**Homo sapiens USP27X (Ubiquitin carboxyl-terminal hydrolase 27)**

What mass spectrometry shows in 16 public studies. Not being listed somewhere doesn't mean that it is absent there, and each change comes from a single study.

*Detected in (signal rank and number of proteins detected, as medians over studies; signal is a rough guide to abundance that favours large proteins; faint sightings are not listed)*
• MAST109 cells	no. 2700 of 8700 (1 study)
• Mast97 cells	no. 3100 of 8700 (1 study)
• SEM cells	no. 3200 of 8100 (1 study)
• PANC-1 cells	no. 3600 of 8400 (1 study)
• KCNR cells	no. 4000 of 8700 (1 study)
• A549 cells	no. 4200 of 7900 (1 study)
• SH-SY5Y cells	no. 4200 of 7500 (2 studies, 4200 to 4300)
• Huh7 cells	no. 4000 of 6500 (1 study)
• Huh7 cells (Homo sapiens with SARS coronavirus)	no. 4300 of 6500 (1 study)
• MDA-MB-231 cells	no. 4500 of 7000 (1 study)
• BT-549 cells	no. 4600 of 7000 (1 study)

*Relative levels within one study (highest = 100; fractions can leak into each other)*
• SUM149PT cells 100, MCF7 cells 78, T47D cells 76, MDA-MB-157 cells 71, down to HCC1419 cells 51
• NALM-16 cells 100, Jurkat cells 84, PF-382 cells 83, RCH-ACV cells 78, down to DND-41 cells 22

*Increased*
• day 7 of neuronal induction vs undifferentiated iPSCs, in human iPSC-derived cells carrying doxycycline-inducible NGN2, cultured feeder-free: 2.2-fold (n=3)
• day 14 of neuronal induction vs undifferentiated iPSCs, in human iPSC-derived cells carrying doxycycline-inducible NGN2, cultured feeder-free: 2.9-fold (n=3)
• day 14 of neuronal differentiation vs undifferentiated iPSCs, in human KOLF2.1J iPSCs differentiated into neurons in culture: 3.6-fold (n=5)
• day 21 of neuronal differentiation vs undifferentiated iPSCs, in human KOLF2.1J iPSCs differentiated into neurons in culture: 4-fold (n=5)
• day 28 of neuronal differentiation vs undifferentiated iPSCs, in human KOLF2.1J iPSCs differentiated into neurons in culture: 3-fold (n=5)
• large cell neuroendocrine carcinoma vs adenocarcinoma, in early-stage non-small cell lung cancer tumours: 1.6-fold (n=10)

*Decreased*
• acetaminophen plus interleukin-6 vs interleukin-6 alone, in human HepG2 hepatoma cells: 1.7-fold (n=3)
• diclofenac plus interleukin-6 vs interleukin-6 alone, in human HepG2 hepatoma cells: 1.6-fold (n=3)
• CD44 siRNA knockdown vs control, in human MDA-MB-231 breast cancer cells: 1.4-fold (n=3)
• CTCF degradation by IAA (24 h) vs untreated, in human SEM B-cell acute lymphoblastic leukemia cells carrying an auxin-inducible degron on CTCF: 1.5-fold (n=3)
• CTCF degradation by IAA (48 h) vs untreated, in human SEM B-cell acute lymphoblastic leukemia cells carrying an auxin-inducible degron on CTCF: 1.5-fold (n=3)

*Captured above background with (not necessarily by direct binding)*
• FLAG-KBP1 pull-down vs empty vector, in anti-FLAG pull-downs from human HCT116 cells: 5.9-fold (n=7)
• FLAG-KBP1 pull-down vs empty vector, in anti-FLAG pull-downs from human HKE3 cells: 19-fold (n=7)

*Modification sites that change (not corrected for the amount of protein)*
• K318 acetylation (A6NNY8): MS-275 (3 µM, 24 h) vs untreated, in human HAP1 cells: 2.2-fold higher (n=3)